**PLG Plasminogen in Homo sapiens (entries 1 to 170 of 341)**

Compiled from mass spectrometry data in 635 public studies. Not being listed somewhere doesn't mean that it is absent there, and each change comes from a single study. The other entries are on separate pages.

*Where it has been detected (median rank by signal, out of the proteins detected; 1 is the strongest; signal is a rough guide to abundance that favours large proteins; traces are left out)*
decidua; no. 25 of 1900 (1 study)
pleura; no. 45 of 5500 (1 study)
platelet-rich fibrin; no. 15 of 180 (1 study)
wound fluid; no. 32 of 750 (1 study)
aortic valve; no. 74 of 3800 (1 study)
drain fluid; no. 48 of 1500 (1 study)
sonicate fluid; no. 60 of 1900 (2 studies, 32 to 88)
synovial membrane; no. 120 of 7000 (1 study)
kidney perfusate; no. 26 of 310 (1 study)
lymph node perfusate; no. 57 of 1500 (1 study)
mural thrombus; no. 62 of 1700 (1 study)
follicular fluid; no. 40 of 590 (2 studies, 30 to 49)
vitreous humor; no. 42 of 600 (4 studies, 25 to 140)
aqueous humor; no. 45 of 700 (7 studies, 36 to 97)
surgical drain fluid; no. 74 of 1700 (1 study)
craniopharyngioma; no. 120 of 3600 (1 study)
cord blood plasma; no. 24 of 150 (1 study)
liver metastasis; no. 180 of 7000 (1 study)
exhaled breath condensate (Homo sapiens with Mycobacterium tuberculosis); no. 33 of 240 (1 study)
cerebrospinal fluid; no. 56 of 680 (34 studies, middle half 44 to 100)
thrombus; no. 96 of 1800 (2 studies, 65 to 130)
amniotic fluid cells; no. 97 of 1800 (3 studies, 47 to 370)
uterine fluid; no. 120 of 2400 (1 study)
synovial fluid; no. 43 of 310 (3 studies, 43 to 52)
abdominal aorta; no. 61 of 600 (1 study)
blood serum; no. 45 of 310 (37 studies, middle half 32 to 54)
ovarian carcinoma; no. 180 of 4400 (1 study)
blood plasma; no. 48 of 320 (79 studies, middle half 37 to 56)
coronary artery; no. 84 of 880 (1 study)
gingival crevicular fluid; no. 88 of 880 (1 study)
intervertebral disc; no. 81 of 750 (2 studies, 57 to 100)
metastatic pancreatic ductal adenocarcinoma tumor; no. 250 of 7000 (1 study)
dental pulp; no. 90 of 870 (1 study)
blood; no. 96 of 950 (3 studies, 69 to 510)
femoral artery; no. 190 of 3600 (1 study)
right atrium; no. 230 of 5200 (2 studies, 170 to 290)
paraganglioma; no. 190 of 3500 (1 study)
exhaled breath condensate; no. 55 of 270 (1 study)
skeletal muscle interstitial fluid; no. 67 of 380 (1 study)
bile; no. 160 of 2000 (2 studies, 140 to 170)
cerebrospinal fluid (Homo sapiens with Streptococcus pneumoniae); no. 44 of 160 (1 study)
chorionic villi; no. 120 of 1100 (2 studies, 100 to 140)
nasal secretions; no. 130 of 1400 (1 study)
carotid artery; no. 170 of 2200 (1 study)
blood plasma (Homo sapiens with Severe acute respiratory syndrome coronavirus 2); no. 65 of 290 (1 study)
carotid atherosclerotic plaque; no. 220 of 3000 (2 studies, 54 to 380)
intervertebral disc (Homo sapiens with Mycobacterium tuberculosis); no. 150 of 1400 (1 study)
gingival crevicular fluid (Homo sapiens with microbial community); no. 210 of 2500 (1 study)
left atrium; no. 320 of 5300 (1 study)
bronchoalveolar lavage fluid (Homo sapiens with Severe acute respiratory syndrome coronavirus 2); no. 120 of 720 (1 study)
articular cartilage; no. 280 of 3800 (2 studies, 140 to 420)
kidney tubulointerstitium; no. 380 of 6800 (1 study)
kidney stone; no. 92 of 400 (1 study)
cerebral thrombus; no. 110 of 530 (1 study)
bronchoalveolar lavage fluid; no. 200 of 1800 (5 studies, 61 to 280)
skull bone marrow; no. 310 of 4300 (1 study)
skull; no. 310 of 4200 (2 studies, 86 to 540)
pancreatic tumor; no. 450 of 8200 (2 studies, 400 to 490)
subcutaneous adipose tissue; no. 310 of 3900 (3 studies, 240 to 320)
breast; no. 260 of 2600 (5 studies, 120 to 670)
mammary gland; no. 160 of 950 (1 study)
thoracic aorta; no. 420 of 6800 (1 study)
adrenal medulla; no. 250 of 2400 (1 study)
ocular surface; no. 210 of 1600 (1 study)
mitral valve; no. 230 of 1900 (2 studies, 65 to 390)
seroma fluid; no. 77 of 210 (1 study)
dermis; no. 230 of 1800 (2 studies, 120 to 340)
urine; no. 150 of 730 (15 studies, middle half 110 to 260)
jaw bone; no. 76 of 190 (1 study)
skin; no. 310 of 2900 (13 studies, middle half 250 to 420)
nasal mucosa; no. 290 of 2400 (2 studies, 280 to 300)
tear fluid and conjunctival cells; no. 200 of 1100 (1 study)
stool; no. 120 of 370 (1 study)
lymph node; no. 280 of 2000 (1 study)
lymph; no. 100 of 250 (1 study)
colon submucosa/wall; no. 360 of 3000 (1 study)
tear fluid; no. 300 of 2100 (8 studies, middle half 190 to 410)
adrenal gland; no. 530 of 6300 (3 studies, 410 to 710)
lung; no. 380 of 3200 (10 studies, middle half 230 to 480)
saliva (microbial community with Homo sapiens); no. 250 of 1200 (2 studies, 200 to 290)
breast milk; no. 120 of 270 (2 studies, 46 to 200)
pancreatic neuroendocrine neoplasm; no. 610 of 7000 (1 study)
dentin; no. 80 of 120 (1 study)
head and neck squamous cell carcinoma tumor; no. 730 of 9200 (1 study)
platelets; no. 440 of 3300 (6 studies, 230 to 1100)
melanoma; no. 600 of 6100 (2 studies, 430 to 760)
colon mucosa; no. 470 of 3700 (4 studies, 440 to 570)
seminal vesicle; no. 330 of 1800 (1 study)
meninges; no. 410 of 2800 (2 studies, 120 to 700)
tumor; no. 620 of 6200 (1 study)
kidney tubules; no. 560 of 5000 (1 study)
placental villi; no. 460 of 3200 (1 study)
sural nerve; no. 250 of 920 (1 study)
lung tumor; no. 570 of 4700 (5 studies, 260 to 800)
liver spheroids; no. 500 of 3600 (2 studies, 240 to 760)
muscle-tendon tissue; no. 460 of 3000 (1 study)
placenta; no. 380 of 2000 (2 studies, 180 to 580)
urinary bladder; no. 580 of 4600 (1 study)
uterosacral ligament; no. 250 of 870 (1 study)
thyroid gland; no. 560 of 4100 (2 studies, 420 to 700)
infrarenal aorta; no. 420 of 2300 (1 study)
placental villi (Homo sapiens with Zika virus); no. 500 of 3200 (1 study)
visceral adipose tissue; no. 430 of 2400 (2 studies, 350 to 510)
Merkel cell carcinoma xenograft tumor (Homo sapiens with Mus musculus); no. 950 of 11000 (1 study)
saliva; no. 250 of 770 (9 studies, middle half 160 to 440)
prostate; no. 460 of 2500 (5 studies, 220 to 4000)
trigeminal ganglion; no. 450 of 2300 (1 study)
tonsil; no. 560 of 3600 (2 studies, 290 to 840)
thyroid; no. 430 of 1900 (3 studies, 380 to 510)
chorionic villus; no. 250 of 680 (1 study)
olfactory mucosa; no. 570 of 3300 (1 study)
medulloblastoma; no. 870 of 7700 (2 studies, 590 to 1200)
ovarian tumor; no. 880 of 7300 (3 studies, 260 to 1000)
glomerulus; no. 420 of 1700 (4 studies, 320 to 680)
pelvis bone marrow; no. 780 of 5500 (1 study)
Burkitt lymphoma tumor; no. 740 of 4900 (1 study)
kidney; no. 580 of 2900 (9 studies, middle half 390 to 860)
anus; no. 550 of 2600 (1 study)
red blood cells; no. 290 of 700 (2 studies, 140 to 440)
blood platelets; no. 560 of 2600 (4 studies, 370 to 740)
vertebra bone marrow; no. 850 of 5400 (1 study)
peripheral nerve; no. 240 of 450 (1 study)
pancreatic stroma; no. 520 of 2000 (1 study)
pelvis; no. 860 of 5400 (1 study)
appendix; no. 540 of 2000 (1 study)
interventricular septum; no. 900 of 5400 (1 study)
sputum; no. 460 of 1400 (4 studies, 130 to 860)
right atrial appendage; no. 810 of 3900 (1 study)
medulloblastoma tumor; no. 1200 of 8300 (1 study)
tubulointerstitium; no. 480 of 1300 (1 study)
colorectal tumor; no. 890 of 4000 (5 studies, 540 to 1500)
liver; no. 980 of 4700 (21 studies, middle half 670 to 1200)
oral squamous cell carcinoma; no. 970 of 4600 (1 study)
colon; no. 950 of 4300 (9 studies, middle half 570 to 1300)
cervix; no. 310 of 460 (1 study)
kidney cortex; no. 990 of 4600 (2 studies, 890 to 1100)
naive T cells; no. 1100 of 5400 (1 study)
heart; no. 820 of 3100 (4 studies, 290 to 1400)
high-grade glioma; no. 1000 of 4600 (1 study)
arterial media; no. 390 of 670 (1 study)
esophagus; no. 880 of 3400 (5 studies, 360 to 2000)
bile duct; no. 800 of 2800 (2 studies, 220 to 1400)
vestibular schwannoma; no. 360 of 530 (1 study)
ileum; no. 920 of 3500 (1 study)
oral squamous cell carcinoma tissue; no. 640 of 1700 (1 study)
upper respiratory tract swabs (Homo sapiens with Severe acute respiratory syndrome coronavirus 2); no. 540 of 1200 (1 study)
metastatic tumor; no. 710 of 2100 (1 study)
gingiva; no. 590 of 1400 (1 study)
occipital artery; no. 1000 of 4200 (1 study)
breast tumor; no. 960 of 3700 (8 studies, middle half 640 to 1200)
left ventricle; no. 1100 of 5000 (5 studies, 500 to 1300)
anterior lens capsule; no. 1200 of 5500 (1 study)
hepatocyte spheroids; no. 910 of 3200 (3 studies, 390 to 920)
vertebra; no. 1300 of 5700 (1 study)
amnion; no. 780 of 2100 (1 study)
brain; no. 1300 of 5700 (2 studies, 920 to 1600)
dermal interstitial fluid; no. 610 of 1300 (1 study)
meningioma; no. 690 of 1600 (2 studies, 140 to 1200)
infected red blood cells (Plasmodium falciparum with Homo sapiens); no. 750 of 1900 (1 study)
glioblastoma tumor; no. 970 of 3100 (1 study)
left ventricle myocardium; no. 750 of 1800 (2 studies, 500 to 1000)
fibroblastic foci; no. 790 of 2000 (2 studies, 730 to 860)
tumor interstitial fluid; no. 660 of 1400 (2 studies, 320 to 1000)
epithelium overlying fibroblastic foci; no. 920 of 2500 (1 study)
pancreas; no. 1200 of 4400 (4 studies, 1100 to 1500)
skeletal muscle; no. 900 of 2400 (11 studies, middle half 860 to 1500)
heart left ventricle; no. 1400 of 5500 (3 studies, 940 to 1400)
lens; no. 600 of 980 (1 study)
dental plaque (microbial community with Homo sapiens); no. 970 of 2500 (1 study)
temporal artery; no. 1300 of 4200 (1 study)